## gatB, Aspartyl/glutamyl-tRNA(Asn/Gln) amidotransferase subunit B, Bacillus subtilis

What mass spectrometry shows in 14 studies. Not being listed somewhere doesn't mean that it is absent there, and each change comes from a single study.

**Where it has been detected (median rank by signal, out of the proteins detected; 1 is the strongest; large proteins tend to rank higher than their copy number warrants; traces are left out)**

pellicle biofilm	#140 of 2500 (1 study)
cultured cells	#120 of 1700 (8 studies, middle half 100 to 170)
spores	#130 of 1500 (2 studies)
spores and germinating cells	#140 of 1500 (1 study)

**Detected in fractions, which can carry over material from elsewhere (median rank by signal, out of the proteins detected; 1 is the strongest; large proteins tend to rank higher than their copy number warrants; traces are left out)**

cultured cells, soluble fraction	#150 of 1700 (1 study)
cultured cells, cytosol	#180 of 930 (2 studies, 150 to 210)

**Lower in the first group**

Bacillus subtilis cultures grown in LB medium at 37 °C | 60 min at 54 °C vs before heat shock, wild type | 1.7-fold (n=3)